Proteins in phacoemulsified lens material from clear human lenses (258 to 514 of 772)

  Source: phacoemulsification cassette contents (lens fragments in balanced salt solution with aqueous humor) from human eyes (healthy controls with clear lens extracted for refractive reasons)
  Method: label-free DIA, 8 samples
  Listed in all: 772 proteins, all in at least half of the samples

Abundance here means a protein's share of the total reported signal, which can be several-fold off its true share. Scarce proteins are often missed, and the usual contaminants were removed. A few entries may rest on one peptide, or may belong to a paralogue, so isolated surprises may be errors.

Gene	Accession	Protein	Amount (ppm)
ATP6V1B2	P21281	V-type proton ATPase subunit B, brain isoform	44
RAP1B/RAP1A	P61224	Ras-related protein Rap-1b	44
FTL	P02792	Ferritin light chain	43
PHPT1	Q9NRX4	14 kDa phosphohistidine phosphatase	43
ENOPH1	Q9UHY7	Enolase-phosphatase E1	43
ANXA5	P08758	Annexin A5	43
VCL	P18206	Vinculin	43
CLU	P10909	Clusterin	42
NUTF2	P61970	Nuclear transport factor 2	42
CUL5	Q93034	Cullin-5	41
PFN2	P35080	Profilin-2	41
NAGK	Q9UJ70	N-acetyl-D-glucosamine kinase	41
DBN1	Q16643	Drebrin	41
AMDHD1	Q96NU7	Probable imidazolonepropionase	41
RTCA	O00442	RNA 3'-terminal phosphate cyclase	41
FDPS	P14324	Farnesyl pyrophosphate synthase	40
PNP	P00491	Purine nucleoside phosphorylase	40
PSMD1	Q99460	26S proteasome non-ATPase regulatory subunit 1	40
GBE1	Q04446	1,4-alpha-glucan-branching enzyme	40
CAPZA1	P52907	F-actin-capping protein subunit alpha-1	40
ACTN1	P12814	Alpha-actinin-1	40
CD59	P13987	CD59 glycoprotein	39
NCAM1	P13591	Neural cell adhesion molecule 1	39
SHMT1	P34896	Serine hydroxymethyltransferase, cytosolic	39
GNAS	Q5JWF2	Guanine nucleotide-binding protein G(s) subunit alpha isoforms XLas	38
SMYD5	Q6GMV2	Protein-lysine N-trimethyltransferase SMYD5	38
TALDO1	P37837	Transaldolase	38
PSMD6	Q15008	26S proteasome non-ATPase regulatory subunit 6	38
PSPH	P78330	Phosphoserine phosphatase	37
SCRN1	Q12765	Secernin-1	37
VAT1	Q99536	Synaptic vesicle membrane protein VAT-1 homolog	37
PIP5KL1	Q5T9C9	Phosphatidylinositol 4-phosphate 5-kinase-like protein 1	37
UBA1	P22314	Ubiquitin-like modifier-activating enzyme 1	36
RAB2A	P61019	Ras-related protein Rab-2A	36
CFL2	Q9Y281	Cofilin-2	36
RRAGA	Q7L523	Ras-related GTP-binding protein A	35
MGARP	Q8TDB4	Protein MGARP	35
CADM3	Q8N126	Cell adhesion molecule 3	35
COPS2	P61201	COP9 signalosome complex subunit 2	35
PFKM	P08237	ATP-dependent 6-phosphofructokinase, muscle type	35
IDH1	O75874	Isocitrate dehydrogenase [NADP] cytoplasmic	35
RABGGTA	Q92696	Geranylgeranyl transferase type-2 subunit alpha	34
CAVIN1	Q6NZI2	Caveolae-associated protein 1	34
IGHG1	P01857	Immunoglobulin heavy constant gamma 1	34
APEH	P13798	Acylamino-acid-releasing enzyme	34
CRTAC1	Q9NQ79	Cartilage acidic protein 1	34
FN3KRP	Q9HA64	Ketosamine-3-kinase	34
TIMM23	O14925	Mitochondrial import inner membrane translocase subunit Tim23	34
PRKAR1A	P10644	cAMP-dependent protein kinase type I-alpha regulatory subunit	34
TAGLN2	P37802	Transgelin-2	33
FKBP4	Q02790	Peptidyl-prolyl cis-trans isomerase FKBP4	33
PSMA6	P60900	Proteasome subunit alpha type-6	33
STIP1	P31948	Stress-induced-phosphoprotein 1	33
PPL	O60437	Periplakin	32
PSMD2	Q13200	26S proteasome non-ATPase regulatory subunit 2	32
VCP	P55072	Transitional endoplasmic reticulum ATPase	32
ACAT2	Q9BWD1	Acetyl-CoA acetyltransferase, cytosolic	32
PSMA4	P25789	Proteasome subunit alpha type-4	32
NUDT5	Q9UKK9	ADP-sugar pyrophosphatase	32
LMCD1	Q9NZU5	LIM and cysteine-rich domains protein 1	32
PSMA3	P25788	Proteasome subunit alpha type-3	32
PSMA5	P28066	Proteasome subunit alpha type-5	31
EML2	O95834	Echinoderm microtubule-associated protein-like 2	31
AKR7A2	O43488	Aflatoxin B1 aldehyde reductase member 2	31
PRX	Q9BXM0	Periaxin	31
EIF3F	O00303	Eukaryotic translation initiation factor 3 subunit F	30
PSMC5	P62195	26S proteasome regulatory subunit 8	30
MYDGF	Q969H8	Myeloid-derived growth factor	30
SUMO3/SUMO2/SUMO4	P55854	Small ubiquitin-related modifier 3	30
WARS1	P23381	Tryptophan--tRNA ligase, cytoplasmic	30
PDXK	O00764	Pyridoxal kinase	29
DCXR	Q7Z4W1	L-xylulose reductase	29
GPD1L	Q8N335	Glycerol-3-phosphate dehydrogenase 1-like protein	29
PRMT5	O14744	Protein arginine N-methyltransferase 5	29
ALAD	P13716	Delta-aminolevulinic acid dehydratase	29
LYZ	P61626	Lysozyme C	29
YWHAQ	P27348	14-3-3 protein theta	28
FHL1	Q13642	Four and a half LIM domains protein 1	28
PSMA1	P25786	Proteasome subunit alpha type-1	28
NDUFB4	O95168	NADH dehydrogenase [ubiquinone] 1 beta subcomplex subunit 4	28
CST3	P01034	Cystatin-C	28
FCSK	Q8N0W3	L-fucose kinase	28
PMVK	Q15126	Phosphomevalonate kinase	27
HBB	P68871	Hemoglobin subunit beta	27
CAP2	P40123	Adenylyl cyclase-associated protein 2	27
CPNE3	O75131	Copine-3	27
NIF3L1	Q9GZT8	NIF3-like protein 1	27
COPS7B	Q9H9Q2	COP9 signalosome complex subunit 7b	27
MAP2K2	P36507	Dual specificity mitogen-activated protein kinase kinase 2	27
BARGIN/SH3BP1	Q6ZT62	Bargin	26
PPP2R1A	P30153	Serine/threonine-protein phosphatase 2A 65 kDa regulatory subunit A alpha isoform	26
CADM1	Q9BY67	Cell adhesion molecule 1	26
ARPC4	P59998	Actin-related protein 2/3 complex subunit 4	26
SLC25A5	P05141	ADP/ATP translocase 2	26
HSDL1	Q3SXM5	Inactive hydroxysteroid dehydrogenase-like protein 1	25
H4C1	P62805	Histone H4	25
IMPA1	P29218	Inositol monophosphatase 1	25
BPNT1	O95861	3'(2'),5'-bisphosphate nucleotidase 1	25
CDC42	P60953	Cell division control protein 42 homolog	25
VPS35	Q96QK1	Vacuolar protein sorting-associated protein 35	25
RABGGTB	P53611	Geranylgeranyl transferase type-2 subunit beta	25
CSTB	P04080	Cystatin-B	25
GALE	Q14376	UDP-glucose 4-epimerase	24
MAPK1	P28482	Mitogen-activated protein kinase 1	24
KPNA4	O00629	Importin subunit alpha-3	24
RAB5B	P61020	Ras-related protein Rab-5B	24
ACO1	P21399	Cytoplasmic aconitate hydratase	24
ALB	P02768	Albumin	24
ARPC1A	Q92747	Actin-related protein 2/3 complex subunit 1A	24
ARF4	P18085	ADP-ribosylation factor 4	24
TNPO2	O14787	Transportin-2	24
XPNPEP1	Q9NQW7	Xaa-Pro aminopeptidase 1	24
TSN	Q15631	Translin	23
ATIC	P31939	Bifunctional purine biosynthesis protein ATIC	23
PRMT1	Q99873	Protein arginine N-methyltransferase 1	23
CES1P1	Q9UKY3	Putative inactive carboxylesterase 4	23
TTLL12	Q14166	Tubulin--tyrosine ligase-like protein 12	23
DARS1	P14868	Aspartate--tRNA ligase, cytoplasmic	22
RAB18	Q9NP72	Ras-related protein Rab-18	22
ARF5	P84085	ADP-ribosylation factor 5	22
FLOT1	O75955	Flotillin-1	22
AHSA1	O95433	Activator of 90 kDa heat shock protein ATPase homolog 1	22
ELOC	Q15369	Elongin-C	22
ANK1	P16157	Ankyrin-1	21
PRPSAP2	O60256	Phosphoribosyl pyrophosphate synthase-associated protein 2	21
TSNAX	Q99598	Translin-associated protein X	21
ARHGAP1	Q07960	Rho GTPase-activating protein 1	21
MAT2A	P31153	S-adenosylmethionine synthase isoform type-2	21
LTA4H	P09960	Leukotriene A-4 hydrolase	21
GMFB	P60983	Glia maturation factor beta	21
HSPA4	P34932	Heat shock 70 kDa protein 4	21
COL4A2	P08572	Collagen alpha-2(IV) chain	21
PCYT2	Q99447	Ethanolamine-phosphate cytidylyltransferase	21
NUDC	Q9Y266	Nuclear migration protein nudC	20
NDUFC2	O95298	NADH dehydrogenase [ubiquinone] 1 subunit C2	20
AP2S1	P53680	AP-2 complex subunit sigma	20
EIF3L	Q9Y262	Eukaryotic translation initiation factor 3 subunit L	20
PREP	P48147	Prolyl endopeptidase	20
ACTR10	Q9NZ32	Actin-related protein 10	20
ACTR3	P61158	Actin-related protein 3	20
RAB7A	P51149	Ras-related protein Rab-7a	20
TUBB4B	P68371	Tubulin beta-4B chain	19
ADK	P55263	Adenosine kinase	19
PSMB6	P28072	Proteasome subunit beta type-6	19
TIPRL	O75663	TIP41-like protein	19
KRAS	P01116	GTPase KRas	19
PPP1R7	Q15435	Protein phosphatase 1 regulatory subunit 7	19
XPOT	O43592	Exportin-T	19
EIF3B	P55884	Eukaryotic translation initiation factor 3 subunit B	19
LANCL1	O43813	Glutathione S-transferase LANCL1	19
HSPBP1	Q9NZL4	Hsp70-binding protein 1	19
NAXE	Q8NCW5	NAD(P)H-hydrate epimerase	19
CIAO1	O76071	Probable cytosolic iron-sulfur protein assembly protein CIAO1	19
RUVBL2	Q9Y230	RuvB-like 2	19
TGM2	P21980	Protein-glutamine gamma-glutamyltransferase 2	19
IPO7	O95373	Importin-7	19
DNAJA1	P31689	DnaJ homolog subfamily A member 1	18
ANG	P03950	Angiogenin	18
TXNDC17	Q9BRA2	Thioredoxin domain-containing protein 17	18
ARMT1	Q9H993	Damage-control phosphatase ARMT1	18
MYH14	Q7Z406	Myosin-14	18
TXNRD1	Q16881	Thioredoxin reductase 1, cytoplasmic	18
ISOC1	Q96CN7	Isochorismatase domain-containing protein 1	18
GLOD4	Q9HC38	Glyoxalase domain-containing protein 4	18
GNAI3	P08754	Guanine nucleotide-binding protein G(i) subunit alpha-3	18
IMPDH1	P20839	Inosine-5'-monophosphate dehydrogenase 1	18
RBKS	Q9H477	Ribokinase	17
GOT2	P00505	Aspartate aminotransferase, mitochondrial	17
UBE2V1	Q13404	Ubiquitin-conjugating enzyme E2 variant 1	17
DDX19A	Q9NUU7	ATP-dependent RNA helicase DDX19A	17
RBP1	P09455	Retinol-binding protein 1	17
LDHAL6B	Q9BYZ2	L-lactate dehydrogenase A-like 6B	17
ELOB	Q15370	Elongin-B	17
LHPP	Q9H008	Phospholysine phosphohistidine inorganic pyrophosphate phosphatase	17
NT5DC2	Q9H857	5'-nucleotidase domain-containing protein 2	17
GSN	P06396	Gelsolin	17
CRIP2	P52943	Cysteine-rich protein 2	16
ATP6V1H	Q9UI12	V-type proton ATPase subunit H	16
GLO1	Q04760	Lactoylglutathione lyase	16
PALM	O75781	Paralemmin-1	16
SPTBN2	O15020	Spectrin beta chain, non-erythrocytic 2	16
HDHD2	Q9H0R4	Haloacid dehalogenase-like hydrolase domain-containing protein 2	15
PSMD13	Q9UNM6	26S proteasome non-ATPase regulatory subunit 13	15
EIF2S3	P41091	Eukaryotic translation initiation factor 2 subunit 3	15
CHORDC1	Q9UHD1	Cysteine and histidine-rich domain-containing protein 1	15
PSMD10	O75832	26S proteasome non-ATPase regulatory subunit 10	15
COPS4	Q9BT78	COP9 signalosome complex subunit 4	15
USP14	P54578	Ubiquitin carboxyl-terminal hydrolase 14	15
BLVRA	P53004	Biliverdin reductase A	15
KIF1A	Q12756	Kinesin-like protein KIF1A	15
GNPDA2	Q8TDQ7	Glucosamine-6-phosphate deaminase 2	15
DDB1	Q16531	DNA damage-binding protein 1	14
BLVRB	P30043	Flavin reductase (NADPH)	14
SARS1	P49591	Serine--tRNA ligase, cytoplasmic	14
PDCD6IP	Q8WUM4	Programmed cell death 6-interacting protein	14
RPLP0/RPLP0P6	P05388	Large ribosomal subunit protein uL10	14
TRIM16	O95361	Tripartite motif-containing protein 16	14
GLS2	Q9UI32	Glutaminase liver isoform, mitochondrial	14
PSMD8	P48556	26S proteasome non-ATPase regulatory subunit 8	14
HLCS	P50747	Biotin--protein ligase	14
PSMC1	P62191	26S proteasome regulatory subunit 4	14
VWA5A	O00534	von Willebrand factor A domain-containing protein 5A	14
RPS11	P62280	Small ribosomal subunit protein uS17	14
ASMTL	O95671	Probable bifunctional dTTP/UTP pyrophosphatase/methyltransferase protein	14
H2AC11/H2AC20/H2AC18/…	P0C0S8	Histone H2A type 1	14
MAPRE1	Q15691	Microtubule-associated protein RP/EB family member 1	14
ACTG1	P63261	Actin, cytoplasmic 2	13
HDAC6	Q9UBN7	Protein deacetylase HDAC6	13
GSPT1	P15170	Eukaryotic peptide chain release factor GTP-binding subunit ERF3A	13
NSFL1C	Q9UNZ2	NSFL1 cofactor p47	13
ANXA7	P20073	Annexin A7	13
HAGH	Q16775	Hydroxyacylglutathione hydrolase, mitochondrial	13
UBXN1	Q04323	UBX domain-containing protein 1	13
PDK3	Q15120	[Pyruvate dehydrogenase (acetyl-transferring)] kinase isozyme 3, mitochondrial	13
CDH2	P19022	Cadherin-2	12
ALDH7A1	P49419	Alpha-aminoadipic semialdehyde dehydrogenase	12
NXN	Q6DKJ4	Nucleoredoxin	12
NDUFB5	O43674	NADH dehydrogenase [ubiquinone] 1 beta subcomplex subunit 5, mitochondrial	12
OSBPL1A	Q9BXW6	Oxysterol-binding protein-related protein 1	12
SQOR	Q9Y6N5	Sulfide:quinone oxidoreductase, mitochondrial	12
DMTN	Q08495	Dematin	12
PRNP	P04156	Major prion protein	12
PFKP	Q01813	ATP-dependent 6-phosphofructokinase, platelet type	12
SBDS	Q9Y3A5	Ribosome maturation protein SBDS	12
TRMT61A	Q96FX7	tRNA (adenine(58)-N(1))-methyltransferase catalytic subunit TRMT61A	12
OLA1	Q9NTK5	Obg-like ATPase 1	12
NSF	P46459	Vesicle-fusing ATPase	12
DPP3	Q9NY33	Dipeptidyl peptidase 3	12
MPV17	P39210	Mitochondrial inner membrane protein Mpv17	12
TMEM114	B3SHH9	Transmembrane protein 114	12
CACYBP	Q9HB71	Calcyclin-binding protein	12
PYGL	P06737	Glycogen phosphorylase, liver form	11
COPS6	Q7L5N1	COP9 signalosome complex subunit 6	11
PEPD	P12955	Xaa-Pro dipeptidase	11
CPPED1	Q9BRF8	Serine/threonine-protein phosphatase CPPED1	11
LYNX1	P0DP58	Ly-6/neurotoxin-like protein 1	11
PINK1	Q9BXM7	Serine/threonine-protein kinase PINK1, mitochondrial	11
PHYHIP	Q92561	Phytanoyl-CoA hydroxylase-interacting protein	11
ARPC3	O15145	Actin-related protein 2/3 complex subunit 3	11
CYFIP2	Q96F07	Cytoplasmic FMR1-interacting protein 2	11
COL4A1	P02462	Collagen alpha-1(IV) chain	11
RNPEP	Q9H4A4	Aminopeptidase B	11
MTPN	P58546	Myotrophin	11
PPP6C	O00743	Serine/threonine-protein phosphatase 6 catalytic subunit	11
FLOT2	Q14254	Flotillin-2	10
TIMP3	P35625	Metalloproteinase inhibitor 3	10
PELO	Q9BRX2	Protein pelota homolog	10
UBE2M	P61081	NEDD8-conjugating enzyme Ubc12	10
NGEF	Q8N5V2	Ephexin-1	10
CUL2	Q13617	Cullin-2	10
RPS3	P23396	Small ribosomal subunit protein uS3	10
MRI1	Q9BV20	Methylthioribose-1-phosphate isomerase	10
TARS1	P26639	Threonine--tRNA ligase 1, cytoplasmic	10
SESN3	P58005	Sestrin-3	10
TRAPPC1	Q9Y5R8	Trafficking protein particle complex subunit 1	9.8
CLIC5	Q9NZA1	Chloride intracellular channel protein 5	9.8
KPNA1	P52294	Importin subunit alpha-5	9.7